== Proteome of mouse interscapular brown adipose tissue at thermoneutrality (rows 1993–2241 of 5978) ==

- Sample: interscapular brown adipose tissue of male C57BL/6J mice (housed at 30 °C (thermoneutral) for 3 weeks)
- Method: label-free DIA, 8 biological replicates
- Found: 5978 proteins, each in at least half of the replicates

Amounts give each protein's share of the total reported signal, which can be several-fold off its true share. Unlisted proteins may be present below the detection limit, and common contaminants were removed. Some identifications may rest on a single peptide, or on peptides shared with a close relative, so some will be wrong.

- Cd2ap CD2-associated protein [Q9JLQ0]: 31 ppm
- F11r Junctional adhesion molecule A [O88792]: 31 ppm
- FAM120A Constitutive coactivator of PPAR-gamma-like protein 1 [Q6A0A9]: 31 ppm
- Ptpn11 Tyrosine-protein phosphatase non-receptor type 11 [P35235]: 31 ppm
- Tgfbi Transforming growth factor-beta-induced protein ig-h3 [P82198]: 31 ppm
- Fuom Fucose mutarotase [Q8R2K1]: 31 ppm
- Api5 Apoptosis inhibitor 5 [O35841]: 31 ppm
- Khdrbs3 KH domain-containing, RNA-binding, signal transduction-associated protein 3 [Q9R226]: 31 ppm
- Drap1 Dr1-associated corepressor [Q9D6N5]: 31 ppm
- Msi2 RNA-binding protein Musashi homolog 2 [Q920Q6]: 31 ppm
- Urod Uroporphyrinogen decarboxylase [P70697]: 31 ppm
- Mri1 Methylthioribose-1-phosphate isomerase [Q9CQT1]: 31 ppm
- Sirt5 NAD-dependent protein deacylase sirtuin-5, mitochondrial [Q8K2C6]: 31 ppm
- Mtch1 Mitochondrial carrier homolog 1 [Q791T5]: 31 ppm
- Swap70 Switch-associated protein 70 [Q6A028]: 31 ppm
- Ctnnb1/Jup Catenin beta-1 [Q02248]: 31 ppm
- Rpl36a Large ribosomal subunit protein eL42 [P83882]: 31 ppm
- Map1b Microtubule-associated protein 1B [P14873]: 31 ppm
- Lifr Leukemia inhibitory factor receptor [P42703]: 31 ppm
- Col18a1 Collagen alpha-1(XVIII) chain [P39061]: 31 ppm
- Mrrf Ribosome-recycling factor, mitochondrial [Q9D6S7]: 31 ppm
- Tcea1 Transcription elongation factor A protein 1 [P10711]: 31 ppm
- Nherf1 Na(+)/H(+) exchange regulatory cofactor NHE-RF1 [P70441]: 31 ppm
- Ppp2ca Serine/threonine-protein phosphatase 2A catalytic subunit alpha isoform [P63330]: 31 ppm
- Faf2 FAS-associated factor 2 [Q3TDN2]: 31 ppm
- Nedd4 E3 ubiquitin-protein ligase NEDD4 [P46935]: 30 ppm
- Chchd4 Mitochondrial intermembrane space import and assembly protein 40 [Q8VEA4]: 30 ppm
- Baz2a Bromodomain adjacent to zinc finger domain protein 2A [Q91YE5]: 30 ppm
- Pcna Proliferating cell nuclear antigen [P17918]: 30 ppm
- Fmo5 Flavin-containing monooxygenase 5 [P97872]: 30 ppm
- Fis1 Mitochondrial fission 1 protein [Q9CQ92]: 30 ppm
- Ubqln2 Ubiquilin-2 [Q9QZM0]: 30 ppm
- Arfgap2 ADP-ribosylation factor GTPase-activating protein 2 [Q99K28]: 30 ppm
- Trnt1 CCA tRNA nucleotidyltransferase 1, mitochondrial [Q8K1J6]: 30 ppm
- Eif3d Eukaryotic translation initiation factor 3 subunit D [O70194]: 30 ppm
- Mcrip2 MAPK regulated corepressor interacting protein 2 [Q9CQB2]: 30 ppm
- Ap2b1 AP-2 complex subunit beta [Q9DBG3]: 30 ppm
- Ddhd2 Triacylglycerol hydrolase DDHD2 [Q80Y98]: 30 ppm
- Tjp2 Tight junction protein 2 [Q9Z0U1]: 30 ppm
- Ace Angiotensin-converting enzyme [P09470]: 30 ppm
- Nectin2 Nectin-2 [P32507]: 30 ppm
- P01654 Ig kappa chain V-III region PC 2880/PC 1229: 30 ppm, detected in 7 of 8
- Fn3krp Ketosamine-3-kinase [Q8K274]: 30 ppm
- Sfxn3 Sideroflexin-3 [Q91V61]: 30 ppm
- Psmd14 26S proteasome non-ATPase regulatory subunit 14 [O35593]: 30 ppm
- Pecr Peroxisomal trans-2-enoyl-CoA reductase [Q99MZ7]: 30 ppm
- Cd1d1 Antigen-presenting glycoprotein CD1d1 [P11609]: 30 ppm
- Mrm2 rRNA methyltransferase 2, mitochondrial [Q9CPY0]: 30 ppm
- Mrpl2 Large ribosomal subunit protein uL2m [Q9D773]: 30 ppm
- Mrps10 Small ribosomal subunit protein uS10m [Q80ZK0]: 30 ppm
- Sod3 Extracellular superoxide dismutase [Cu-Zn] [O09164]: 30 ppm
- Igf2r Cation-independent mannose-6-phosphate receptor [Q07113]: 30 ppm
- Gk Glycerol kinase [Q64516]: 30 ppm
- Tomm6 Mitochondrial import receptor subunit TOM6 homolog [Q9CQN3]: 30 ppm
- Btf3 Transcription factor BTF3 [Q64152]: 30 ppm
- Hp Haptoglobin [Q61646]: 30 ppm
- Gstm4 Glutathione S-transferase Mu 4 [Q8R5I6]: 30 ppm
- Sae1 SUMO-activating enzyme subunit 1 [Q9R1T2]: 30 ppm
- Snu13 NHP2-like protein 1 [Q9D0T1]: 30 ppm
- Ctbp1 C-terminal-binding protein 1 [O88712]: 30 ppm
- Ttc19 Tetratricopeptide repeat protein 19, mitochondrial [Q8CC21]: 30 ppm
- Ruvbl2 RuvB-like 2 [Q9WTM5]: 30 ppm
- Srsf10 Serine/arginine-rich splicing factor 10 [Q9R0U0]: 30 ppm
- Acsl4 Long-chain-fatty-acid--CoA ligase 4 [Q9QUJ7]: 29 ppm
- F3 Tissue factor [P20352]: 29 ppm
- Srp54 Signal recognition particle subunit SRP54 [P14576]: 29 ppm
- Copg2/Copg1 Coatomer subunit gamma-2 [Q9QXK3]: 29 ppm
- Ap1m1 AP-1 complex subunit mu-1 [P35585]: 29 ppm
- Cab39 Calcium-binding protein 39 [Q06138]: 29 ppm
- P01864 Ig gamma-2A chain C region secreted form: 29 ppm
- Bzw1 eIF5-mimic protein 2 [Q9CQC6]: 29 ppm
- Lars2 Probable leucine--tRNA ligase, mitochondrial [Q8VDC0]: 29 ppm
- Serpinf1 Pigment epithelium-derived factor [P97298]: 29 ppm
- Cbr2 Carbonyl reductase [NADPH] 2 [P08074]: 29 ppm
- Dek Protein DEK [Q7TNV0]: 29 ppm
- Pald1 Paladin [P70261]: 29 ppm
- Nup93 Nuclear pore complex protein Nup93 [Q8BJ71]: 29 ppm
- Cnpy3 Protein canopy homolog 3 [Q9DAU1]: 29 ppm
- Babam1 BRISC and BRCA1-A complex member 1 [Q3UI43]: 29 ppm
- Rbbp7 Histone-binding protein RBBP7 [Q60973]: 29 ppm
- Rmnd1 Required for meiotic nuclear division protein 1 homolog [Q8CI78]: 29 ppm
- Psmb5 Proteasome subunit beta type-5 [O55234]: 29 ppm
- Cdh2 Cadherin-2 [P15116]: 29 ppm
- Csnk2b Casein kinase II subunit beta [P67871]: 29 ppm
- Agpat1 1-acyl-sn-glycerol-3-phosphate acyltransferase alpha [O35083]: 29 ppm
- Mybpc2 Myosin-binding protein C, fast-type [Q5XKE0]: 29 ppm, detected in 7 of 8
- Mecp2 Methyl-CpG-binding protein 2 [Q9Z2D6]: 29 ppm
- Psmd8 26S proteasome non-ATPase regulatory subunit 8 [Q9CX56]: 29 ppm
- Pik3c3 Phosphatidylinositol 3-kinase catalytic subunit type 3 [Q6PF93]: 29 ppm
- Mrpl10 Large ribosomal subunit protein uL10m [Q3TBW2]: 29 ppm
- Mrpl3 Large ribosomal subunit protein uL3m [Q99N95]: 29 ppm
- Psme3 Proteasome activator complex subunit 3 [P61290]: 29 ppm
- Atl2 Atlastin-2 [Q6PA06]: 29 ppm
- Cyp20a1 Cytochrome P450 20A1 [Q8BKE6]: 29 ppm
- Adprs ADP-ribosylhydrolase ARH3 [Q8CG72]: 29 ppm
- Camk2d Calcium/calmodulin-dependent protein kinase type II subunit delta [Q6PHZ2]: 29 ppm
- Apom Apolipoprotein M [Q9Z1R3]: 29 ppm
- Nmt1 Glycylpeptide N-tetradecanoyltransferase 1 [O70310]: 29 ppm
- Vti1b Vesicle transport through interaction with t-SNAREs homolog 1B [O88384]: 29 ppm
- Pitpna Phosphatidylinositol transfer protein alpha isoform [P53810]: 29 ppm
- Arpin Arpin [Q9D0A3]: 29 ppm
- Mtor Serine/threonine-protein kinase mTOR [Q9JLN9]: 29 ppm
- Fscn1 Fascin [Q61553]: 29 ppm
- Cstf2/Cstf2t Cleavage stimulation factor subunit 2 [Q8BIQ5]: 29 ppm
- Fnbp1 Formin-binding protein 1 [Q80TY0]: 28 ppm
- Pabpn1 Polyadenylate-binding protein 2 [Q8CCS6]: 28 ppm
- Etf1 Eukaryotic peptide chain release factor subunit 1 [Q8BWY3]: 28 ppm
- Dync1i2 Cytoplasmic dynein 1 intermediate chain 2 [O88487]: 28 ppm
- Esam Endothelial cell-selective adhesion molecule [Q925F2]: 28 ppm
- Asah1 Acid ceramidase [Q9WV54]: 28 ppm
- Grin2b Glutamate receptor ionotropic, NMDA 2B [Q01097]: 28 ppm, detected in 7 of 8
- Entpd2 Ectonucleoside triphosphate diphosphohydrolase 2 [O55026]: 28 ppm
- Xpnpep1 Xaa-Pro aminopeptidase 1 [Q6P1B1]: 28 ppm
- Camk2a/Camk2b/Camk2d/… Calcium/calmodulin-dependent protein kinase type II subunit alpha [P11798]: 28 ppm
- Hnrnpdl Heterogeneous nuclear ribonucleoprotein D-like [Q9Z130]: 28 ppm
- Copz1 Coatomer subunit zeta-1 [P61924]: 28 ppm
- Slc1a3 Excitatory amino acid transporter 1 [P56564]: 28 ppm
- Kif5a/Kif5b Kinesin heavy chain isoform 5A [P33175]: 28 ppm
- Smc1a Structural maintenance of chromosomes protein 1A [Q9CU62]: 28 ppm
- Sf3b1 Splicing factor 3B subunit 1 [Q99NB9]: 28 ppm
- Cmbl Carboxymethylenebutenolidase homolog [Q8R1G2]: 28 ppm
- G3bp1 Ras GTPase-activating protein-binding protein 1 [P97855]: 28 ppm
- Glg1 Golgi apparatus protein 1 [Q61543]: 28 ppm
- Pecam1 Platelet endothelial cell adhesion molecule [Q08481]: 28 ppm
- Eif3i Eukaryotic translation initiation factor 3 subunit I [Q9QZD9]: 28 ppm
- Timmdc1 Complex I assembly factor TIMMDC1, mitochondrial [Q8BUY5]: 28 ppm
- Tnnt1/Tnnt3 Troponin T, slow skeletal muscle [O88346]: 28 ppm
- Cops7a COP9 signalosome complex subunit 7a [Q9CZ04]: 28 ppm
- Nrp1 Neuropilin-1 [P97333]: 28 ppm
- Tnk2 Activated CDC42 kinase 1 [O54967]: 28 ppm
- Pex5 Peroxisomal targeting signal 1 receptor [O09012]: 28 ppm
- Vbp1 Prefoldin subunit 3 [P61759]: 28 ppm
- Trim23 E3 ubiquitin-protein ligase TRIM23 [Q8BGX0]: 28 ppm
- Dpysl3 Dihydropyrimidinase-related protein 3 [Q62188]: 28 ppm
- Stt3b Dolichyl-diphosphooligosaccharide--protein glycosyltransferase subunit STT3B [Q3TDQ1]: 28 ppm
- Epb41l1 Band 4.1-like protein 1 [Q9Z2H5]: 28 ppm
- Fadd FAS-associated death domain protein [Q61160]: 28 ppm
- Hcfc1 Host cell factor 1 [Q61191]: 28 ppm
- Lsm8 U6 snRNA-associated Sm-like protein LSm8 [Q6ZWM4]: 28 ppm
- Nif3l1 NIF3-like protein 1 [Q9EQ80]: 27 ppm
- Acbd5 Acyl-CoA-binding domain-containing protein 5 [Q5XG73]: 27 ppm
- Eif4e3 Eukaryotic translation initiation factor 4E type 3 [Q9DBB5]: 27 ppm
- Col4a1 Collagen alpha-1(IV) chain [P02463]: 27 ppm
- Acy1 Aminoacylase-1 [Q99JW2]: 27 ppm
- Nubpl Iron-sulfur cluster transfer protein NUBPL [Q9CWD8]: 27 ppm
- Eif3l Eukaryotic translation initiation factor 3 subunit L [Q8QZY1]: 27 ppm
- Lman2l VIP36-like protein [P59481]: 27 ppm
- Klc1 Kinesin light chain 1 [O88447]: 27 ppm
- Twf1 Twinfilin-1 [Q91YR1]: 27 ppm
- Snap29 Synaptosomal-associated protein 29 [Q9ERB0]: 27 ppm
- Tom1 Target of Myb1 membrane trafficking protein [O88746]: 27 ppm
- Ppp5c Serine/threonine-protein phosphatase 5 [Q60676]: 27 ppm
- Lrrc57 Leucine-rich repeat-containing protein 57 [Q9D1G5]: 27 ppm
- Csnk2a1 Casein kinase II subunit alpha [Q60737]: 27 ppm
- Nudt2 Bis(5'-nucleosyl)-tetraphosphatase [asymmetrical] [P56380]: 27 ppm
- Dguok Deoxyguanosine kinase, mitochondrial [Q9QX60]: 27 ppm
- Rab5b Ras-related protein Rab-5B [P61021]: 27 ppm
- Myh7 Myosin-7 [Q91Z83]: 27 ppm
- Adi1 Acireductone dioxygenase [Q99JT9]: 27 ppm
- Hddc2 5'-deoxynucleotidase HDDC2 [Q3SXD3]: 27 ppm
- Rheb GTP-binding protein Rheb [Q921J2]: 27 ppm
- Mpdu1 Mannose-P-dolichol utilization defect 1 protein [Q9R0Q9]: 27 ppm
- H2ac21 Histone H2A type 2-B [Q64522]: 27 ppm
- Bin1 Myc box-dependent-interacting protein 1 [O08539]: 27 ppm
- Emc2 ER membrane protein complex subunit 2 [Q9CRD2]: 27 ppm
- Dcps m7GpppX diphosphatase [Q9DAR7]: 27 ppm
- Flot2 Flotillin-2 [Q60634]: 27 ppm
- Ccs Copper chaperone for superoxide dismutase [Q9WU84]: 27 ppm
- Mapk14 Mitogen-activated protein kinase 14 [P47811]: 27 ppm
- Rps15 Small ribosomal subunit protein uS19 [P62843]: 27 ppm
- Guf1 Translation factor Guf1, mitochondrial [Q8C3X4]: 27 ppm
- Slc27a2 Long-chain fatty acid transport protein 2 [O35488]: 27 ppm
- Itih3 Inter-alpha-trypsin inhibitor heavy chain H3 [Q61704]: 27 ppm
- Psph Phosphoserine phosphatase [Q99LS3]: 27 ppm
- Add3 Gamma-adducin [Q9QYB5]: 27 ppm
- Sult1a1 Sulfotransferase 1A1 [P52840]: 27 ppm
- Sec11a Signal peptidase complex catalytic subunit SEC11A [Q9R0P6]: 27 ppm
- Edf1 Endothelial differentiation-related factor 1 [Q9JMG1]: 27 ppm
- Pet100 Protein PET100 homolog, mitochondrial [P0DJE0]: 27 ppm
- Ilf3 Interleukin enhancer-binding factor 3 [Q9Z1X4]: 27 ppm
- Nudt21 Cleavage and polyadenylation specificity factor subunit 5 [Q9CQF3]: 27 ppm
- Dnlz DNL-type zinc finger protein [Q9D113]: 27 ppm
- Chkb Choline/ethanolamine kinase [O55229]: 27 ppm
- C4bpa C4b-binding protein [P08607]: 27 ppm
- Homer3 Homer protein homolog 3 [Q99JP6]: 26 ppm
- Tmx1 Thioredoxin-related transmembrane protein 1 [Q8VBT0]: 26 ppm
- Chmp5 Charged multivesicular body protein 5 [Q9D7S9]: 26 ppm
- Cse1l Exportin-2 [Q9ERK4]: 26 ppm
- Alas1 5-aminolevulinate synthase, non-specific, mitochondrial [Q8VC19]: 26 ppm
- Skic8 Superkiller complex protein 8 [Q9ERF3]: 26 ppm
- Map2k1 Dual specificity mitogen-activated protein kinase kinase 1 [P31938]: 26 ppm
- Kif21a Kinesin-like protein KIF21A [Q9QXL2]: 26 ppm, detected in 7 of 8
- Dnajb1 DnaJ homolog subfamily B member 1 [Q9QYJ3]: 26 ppm
- Sqor Sulfide:quinone oxidoreductase, mitochondrial [Q9R112]: 26 ppm
- Dnajc8 DnaJ homolog subfamily C member 8 [Q6NZB0]: 26 ppm
- Smim15 Small integral membrane protein 15 [Q3UTD9]: 26 ppm
- Dysf Dysferlin [Q9ESD7]: 26 ppm
- Pafah1b1 Platelet-activating factor acetylhydrolase IB subunit beta [P63005]: 26 ppm
- Hras GTPase HRas [Q61411]: 26 ppm
- Emc8 ER membrane protein complex subunit 8 [O70378]: 26 ppm
- Qrsl1 Glutamyl-tRNA(Gln) amidotransferase subunit A, mitochondrial [Q9CZN8]: 26 ppm
- Ergic1 Endoplasmic reticulum-Golgi intermediate compartment protein 1 [Q9DC16]: 26 ppm
- Dnm2 Dynamin-2 [P39054]: 26 ppm
- Arhgap17 Rho GTPase-activating protein 17 [Q3UIA2]: 26 ppm
- mt-Nd2 NADH-ubiquinone oxidoreductase chain 2 [P03893]: 26 ppm
- Slc25a26 Mitochondrial S-adenosylmethionine carrier protein [Q5U680]: 26 ppm
- Slc22a3 Solute carrier family 22 member 3 [Q9WTW5]: 26 ppm
- Xpo1 Exportin-1 [Q6P5F9]: 26 ppm
- Fkbp9 Peptidyl-prolyl cis-trans isomerase FKBP9 [Q9Z247]: 26 ppm
- Mre11 Double-strand break repair protein MRE11 [Q61216]: 26 ppm
- S100a16 Protein S100-A16 [Q9D708]: 26 ppm
- Tmem45b Transmembrane protein 45B [Q8VCZ2]: 26 ppm
- Top1 DNA topoisomerase 1 [Q04750]: 26 ppm
- Ttc1 Tetratricopeptide repeat protein 1 [Q91Z38]: 26 ppm
- Rimoc1 RAB7A-interacting MON1-CCZ1 complex subunit 1 [Q8BR90]: 26 ppm
- Tmem69 Transmembrane protein 69 [Q3KQJ0]: 26 ppm, detected in 7 of 8
- Sugct Succinyl-CoA:glutarate CoA-transferase [Q7TNE1]: 26 ppm
- P04945 Ig kappa chain V-VI region NQ2-6.1: 26 ppm, detected in 7 of 8
- Mul1 Mitochondrial ubiquitin ligase activator of NFKB 1 [Q8VCM5]: 26 ppm
- Plcd1 1-phosphatidylinositol 4,5-bisphosphate phosphodiesterase delta-1 [Q8R3B1]: 26 ppm
- Pcnp PEST proteolytic signal-containing nuclear protein [Q6P8I4]: 26 ppm
- Uba3 NEDD8-activating enzyme E1 catalytic subunit [Q8C878]: 26 ppm
- Paxx Protein PAXX [Q8K0Y7]: 26 ppm
- Lias Lipoyl synthase, mitochondrial [Q99M04]: 25 ppm
- Abcb10 ATP-binding cassette sub-family B member 10, mitochondrial [Q9JI39]: 25 ppm
- Ano6 Anoctamin-6 [Q6P9J9]: 25 ppm
- Ap2a2 AP-2 complex subunit alpha-2 [P17427]: 25 ppm
- Anpep Aminopeptidase N [P97449]: 25 ppm
- Pfdn5 Prefoldin subunit 5 [Q9WU28]: 25 ppm
- Nefm Neurofilament medium polypeptide [P08553]: 25 ppm
- Galk2 N-acetylgalactosamine kinase [Q68FH4]: 25 ppm
- Lamtor3 Ragulator complex protein LAMTOR3 [O88653]: 25 ppm
- Dtymk Thymidylate kinase [P97930]: 25 ppm
- Apex1 DNA repair nuclease/redox regulator APEX1 [P28352]: 25 ppm
- Gclm Glutamate--cysteine ligase regulatory subunit [O09172]: 25 ppm
- Eml2 Echinoderm microtubule-associated protein-like 2 [Q7TNG5]: 25 ppm
- Ptpmt1 Phosphatidylglycerophosphatase and protein-tyrosine phosphatase 1 [Q66GT5]: 25 ppm
- Ctss Cathepsin S [O70370]: 25 ppm
- Cpped1 Serine/threonine-protein phosphatase CPPED1 [Q8BFS6]: 25 ppm
- Hgfac Hepatocyte growth factor activator serine protease [Q9R098]: 25 ppm, detected in 7 of 8
- Stk24/Stk25 Serine/threonine-protein kinase 24 [Q99KH8]: 25 ppm
- Gng2 Guanine nucleotide-binding protein G(I)/G(S)/G(O) subunit gamma-2 [P63213]: 25 ppm
- Rtn2 Reticulon-2 [O70622]: 25 ppm, detected in 7 of 8
- Srprb Signal recognition particle receptor subunit beta [P47758]: 25 ppm
- Pptc7 Protein phosphatase PTC7 homolog [Q6NVE9]: 25 ppm
- Acin1 Apoptotic chromatin condensation inducer in the nucleus [Q9JIX8]: 25 ppm
- Rap2b/Rap2a/Rap2c Ras-related protein Rap-2b [P61226]: 25 ppm
- Saa4 Serum amyloid A-4 protein [P31532]: 25 ppm, detected in 7 of 8
- Hacd2 Very-long-chain (3R)-3-hydroxyacyl-CoA dehydratase 2 [Q9D3B1]: 25 ppm